FA 26:2

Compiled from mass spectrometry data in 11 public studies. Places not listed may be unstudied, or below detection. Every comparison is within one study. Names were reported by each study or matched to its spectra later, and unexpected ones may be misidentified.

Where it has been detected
feces (Mus musculus) — 2 studies
whole body (Haemonchus contortus) — 1 study
blood plasma (Homo sapiens) — 1 study
A549 cells (Homo sapiens) — 1 study
A549 cells (Homo sapiens with Rickettsia parkeri) — 1 study
feces (Homo sapiens) — 1 study
adrenal gland (Mus musculus) — 1 study
brown adipose tissue (Mus musculus) — 1 study
kidney (Mus musculus) — 1 study
small intestine (Mus musculus) — 1 study
blood plasma (Mus musculus) — 1 study
epididymal adipose tissue (Mus musculus) — 1 study
basal ganglia (Mus musculus) — 1 study
cerebellum (Mus musculus) — 1 study
hypothalamus (Mus musculus) — 1 study
medulla (Mus musculus) — 1 study
midbrain (Mus musculus) — 1 study
pons (Mus musculus) — 1 study
thalamus (Mus musculus) — 1 study
ear skin (Mus musculus) — 1 study
extensor digitorum longus muscle (Mus musculus) — 1 study
soleus muscle (Mus musculus) — 1 study
blood serum (Mus musculus) — 1 study

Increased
ear skin of mice at 8 weeks of age | Spade vs wild type at 8 weeks | 1.8x (n=4)
ear skin of mice at 10 weeks of age | Spade vs wild type at 10 weeks | 7.4x (n=3)
human feces | colorectal adenoma vs healthy controls | 1.9x (n=30)

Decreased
cerebellum of male and female C57BL/6NCrl mice | 16 weeks vs 3 weeks old | 21x (n=16)